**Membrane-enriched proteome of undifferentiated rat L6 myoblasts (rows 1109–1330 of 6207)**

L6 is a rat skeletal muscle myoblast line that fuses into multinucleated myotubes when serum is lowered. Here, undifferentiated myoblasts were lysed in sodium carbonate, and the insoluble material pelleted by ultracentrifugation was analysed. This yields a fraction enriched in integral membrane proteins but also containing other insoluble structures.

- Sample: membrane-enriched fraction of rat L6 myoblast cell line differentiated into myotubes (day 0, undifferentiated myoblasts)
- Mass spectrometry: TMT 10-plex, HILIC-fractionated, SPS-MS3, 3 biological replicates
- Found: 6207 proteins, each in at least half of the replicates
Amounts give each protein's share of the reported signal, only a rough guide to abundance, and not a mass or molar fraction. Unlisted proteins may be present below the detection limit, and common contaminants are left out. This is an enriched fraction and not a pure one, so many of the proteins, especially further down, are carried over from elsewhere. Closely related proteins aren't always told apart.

| gene | accession | amount (ppm) |
| --- | --- | --- |
| Gpat4 | Q0ZFS7 | 230 |
| Tmem209 | Q68FR5 | 230 |
| Edc4 | Q3ZAV8 | 230 |
| Clic4 | G3V8C4 | 230 |
| Plaa | P54319 | 230 |
| Reep5 | B2RZ37 | 230 |
| Ppm1l | M0R5V1 | 230 |
| Gart | G3V918 | 230 |
| Adpgk | G3V784 | 230 |
| Slmap | A0A0G2JWA5 | 230 |
| Cavin4 | B1PRL5 | 230 |
| A0A0G2K613 | A0A0G2K613 | 230 |
| Dnajc5 | A0A0G2JX56 | 220 |
| Smc2 | D4A5Q2 | 220 |
| Golgb1 | A0A0G2JWG6 | 220 |
| Trim28 | O08629 | 220 |
| Neo1 | P97603 | 220 |
| Rtn3 | A0A0H2UHX1 | 220 |
| Agpat5 | G3V965 | 220 |
| P4ha3 | F1LQ79 | 220 |
| Cmpk1 | A0A0G2JTN5 | 220 |
| Yars | A0A0H2UHG0 | 220 |
| Blmh | A1A5L1 | 220 |
| Slc15a4 | O09014 | 220 |
| Col6a2 | F1LNH3 | 220 |
| Cox7a2l | D3ZYX8 | 220 |
| Cct6a | Q3MHS9 | 220 |
| Fubp1 | Q32PX7 | 220 |
| Eif2s3 | P81795 | 220 |
| Comt | P22734 | 220 |
| Tmem65 | F1LQZ0 | 220 |
| Vsnl1 | P62762 | 220 |
| Palm2 | A0A096MIZ1 | 220 |
| Ndufa6 | D4A3V2 | 220 |
| Ccdc109b | F1LUQ0 | 220 |
| Surf6 | Q5BJZ4 | 220 |
| Chtopl1 | M0RDD7 | 220 |
| Arf4 | P61751 | 220 |
| Spcs1 | D3ZFK5 | 220 |
| Smarca4 | G3V790 | 220 |
| Ndufaf1 | F1LWG4 | 220 |
| Pfkm | A0A0G2KBC7 | 220 |
| Eif3i | B0BNA7 | 220 |
| Tspan7 | F1M9I6 | 220 |
| Tagln2 | Q5XFX0 | 220 |
| LOC100361830 | F1LUA2 | 220 |
| Rab33b | F1LW77 | 220 |
| Alg11 | D3ZCQ2 | 220 |
| Erap1 | Q4KMA8 | 220 |
| Stx8 | Q9Z2Q7 | 220 |
| Lrrc15 | M0R476 | 220 |
| Ctage5 | A0A0G2K2J9 | 220 |
| Ankfy1 | D4A1J6 | 220 |
| Rpl23 | P62832 | 220 |
| Vcan | Q9ERB4 | 220 |
| Rab3gap1 | P69735 | 220 |
| Cul4b | D3ZK73 | 220 |
| Ipo4 | D4A2D7 | 220 |
| Klc1 | P37285 | 220 |
| Slc30a7 | Q5BJM8 | 220 |
| Cd63 | A0A0G2K0T2 | 220 |
| Tmed1 | Q5BK85 | 220 |
| Stat3 | P52631 | 220 |
| Pdlim5 | Q62920 | 220 |
| Prpf6 | A1A5S1 | 220 |
| Tnpo3 | D4AAM0 | 210 |
| Rnh1 | A0A0G2K9E0 | 210 |
| Llgl1 | G3V6I1 | 210 |
| Xdh | F1LQS6 | 210 |
| Ehd1 | Q641Z6 | 210 |
| Gde1 | Q9JL55 | 210 |
| Abhd6 | Q5XI64 | 210 |
| Gaa | Q6P7A9 | 210 |
| Tpbg | Q5PQV5 | 210 |
| Arl6ip1 | Q7TMZ5 | 210 |
| Ddx1 | Q641Y8 | 210 |
| Agpat3 | G3V648 | 210 |
| Fermt2 | A0A0G2JWC7 | 210 |
| Fdps | Q7TPK0 | 210 |
| Scpep1 | Q920A6 | 210 |
| Fyttd1 | Q7TQ84 | 210 |
| Gja1 | P08050 | 210 |
| Pbrm1 | D3ZT52 | 210 |
| Sccpdh | Q6AY30 | 210 |
| Exog | D3ZTW9 | 210 |
| Khsrp | A0A0G2K2B3 | 210 |
| Tyw1 | B5DF48 | 210 |
| Mt-atp8 | P11608 | 210 |
| Cdk13 | F1M1X9 | 210 |
| Mtch2 | A0A0G2K459 | 210 |
| Cars | G3V9K0 | 210 |
| Bmp1 | F1M798 | 210 |
| Nek9 | A0A0G2K8N9 | 210 |
| Plaur | M0R3P2 | 210 |
| Ywhah | P68511 | 210 |
| Xpo5 | D3ZQE8 | 210 |
| Pgd | P85968 | 210 |
| Pgrmc1 | P70580 | 210 |
| Pip4p1 | Q5PPM8 | 210 |
| Aldh9a1 | A0A0G2JSI1 | 210 |
| Mdn1 | A0A0G2K9L9 | 210 |
| Sars | A0A0G2JZG7 | 210 |
| Acat1 | P17764 | 210 |
| Cav2 | A0A0A0MXU8 | 210 |
| Dync1li2 | Q62698 | 210 |
| Caprin1 | A0A0G2K8H0 | 210 |
| Unc5b | F1LNE2 | 210 |
| Ube3c | D3ZHB7 | 210 |
| Sdc1 | P26260 | 210 |
| Abcc3 | O88563 | 210 |
| Rdh11 | Q6TUD3 | 210 |
| Ociad1 | Q5XIG4 | 210 |
| Stmn1 | P13668 | 210 |
| Ctsd | P24268 | 210 |
| Sart3 | D3ZAS8 | 210 |
| Osbpl5 | G3V8S8 | 210 |
| Pgm3 | D3ZFX4 | 210 |
| Loxl2 | B5DF27 | 210 |
| Ahcy | P10760 | 200 |
| Spn | R9PXZ7 | 200 |
| Ssr4 | Q07984 | 200 |
| Nsun2 | D4A3S8 | 200 |
| Nup133 | D3Z8B2 | 200 |
| Mrpl12 | D3ZXF9 | 200 |
| Ndc1 | Q6AXN4 | 200 |
| Eif3d | Q6AYK8 | 200 |
| Taok1 | O88664 | 200 |
| Pomt1 | Q99PR0 | 200 |
| Plod3 | Q5U367 | 200 |
| Rps25 | P62853 | 200 |
| Ddx19a | Q68FX3 | 200 |
| Tomm22 | Q75Q41 | 200 |
| Nckap1 | P55161 | 200 |
| Rrs1 | A1A5P2 | 200 |
| Csrp2 | G3V9V9 | 200 |
| Epha3 | G3V9D5 | 200 |
| Tmem132a | G3V963 | 200 |
| Zdhhc13 | E9PU37 | 200 |
| Xrn2 | D4A914 | 200 |
| Sema3c | F7FHT4 | 200 |
| Wdr44 | A0A0G2K7S6 | 200 |
| Pigk | Q5XIP2 | 200 |
| Tusc3 | A0A0G2KAE2 | 200 |
| LOC691716 | D3ZLL8 | 200 |
| Arhgdia | Q5XI73 | 200 |
| Sec23a | B5DFC3 | 200 |
| Mme | P07861 | 200 |
| Exoc2 | F1LMB9 | 200 |
| Efnb1 | Q6P7B6 | 200 |
| G6pdx | P05370 | 200 |
| Nfxl1 | F1LNF3 | 200 |
| Slc4a2 | P23347 | 200 |
| Lta4h | P30349 | 200 |
| Sntb1 | D3ZWC6 | 200 |
| Ywhaq | P68255 | 200 |
| Igsf3 | A0A0G2K7L2 | 200 |
| Pfkp | P47860 | 200 |
| Nucb1 | Q63083 | 200 |
| Rpl35 | P17078 | 200 |
| Oxct1 | B2GV06 | 200 |
| Mmp14 | Q10739 | 200 |
| Pttg1ip | Q6P767 | 200 |
| Uxs1 | Q5PQX0 | 200 |
| Hmgb2 | P52925 | 200 |
| Smc4 | F1MAD9 | 200 |
| P16391 | P16391 | 200 |
| Atg9a | Q5FWU3 | 200 |
| Dnm2 | P39052 | 200 |
| Atxn10 | Q9ER24 | 200 |
| Ttc28 | D3ZXP1 | 200 |
| Arl6ip5 | A0A0H2UHF6 | 200 |
| Ube4a | Q7TP51 | 190 |
| Sucla2 | F1LM47 | 190 |
| Hspa13 | O35162 | 190 |
| Manf | P0C5H9 | 190 |
| Srp72 | D4A7R0 | 190 |
| Chmp6 | D3ZDR2 | 190 |
| Gstm2 | P08010 | 190 |
| Sae1 | Q6AXQ0 | 190 |
| Lgals3 | A0A0G2JXN6 | 190 |
| Acox1 | P07872 | 190 |
| Fam20b | D3ZUZ4 | 190 |
| Ap3b1 | A0A0G2JWD6 | 190 |
| Dpm1 | D4A8N1 | 190 |
| Tpcn1 | Q9WTN5 | 190 |
| Pvrl2 | A0A0G2KA71 | 190 |
| Riox1 | D3ZU57 | 190 |
| Atp11b | A0A0G2K3P7 | 190 |
| Prkaa1 | P54645 | 190 |
| Mdc1 | Q5U2M8 | 190 |
| LOC100362987 | M0RA26 | 190 |
| Galnt7 | Q9R0C5 | 190 |
| Ddx17 | A0A096MIX2 | 190 |
| Bri3bp | Q5U3Z5 | 190 |
| Prkca | F1LS98 | 190 |
| Psma7 | A0A0G2K0W9 | 190 |
| Gpr107 | D3ZWZ9 | 190 |
| Mark3 | F1M836 | 190 |
| Lrrc8c | Q498T9 | 190 |
| Herc1 | A0A0G2JTT6 | 190 |
| Tra2b | P62997 | 190 |
| Mta2 | B2GV01 | 190 |
| Dlst | G3V6P2 | 190 |
| Arhgef1 | Q9Z1I6 | 190 |
| Bub3 | Q4FZS2 | 190 |
| Pnpla6 | M0R715 | 190 |
| Csnk1g3 | Q62763 | 190 |
| Igf2 | A0A0G2JTA6 | 190 |
| Pkd2 | D4A5F1 | 190 |
| Spred1 | Q3C2P9 | 190 |
| Ndufb8 | B2RYS8 | 190 |
| RGD1309362 | Q4V797 | 190 |
| Ephb4 | M0RDA4 | 190 |
| Hip1r | F1LML7 | 190 |
| Pacc1 | Q66H28 | 190 |
| Myef2 | D4AEI5 | 190 |
| Tpst1 | Q3KR92 | 190 |
| Zyx | D4A7U1 | 190 |
| Reck | A0A0G2JZ40 | 190 |
| Brix1 | G3V8B4 | 180 |
| Fam134b | A0A0G2K4L3 | 180 |
| Cbx3 | Q5RJK5 | 180 |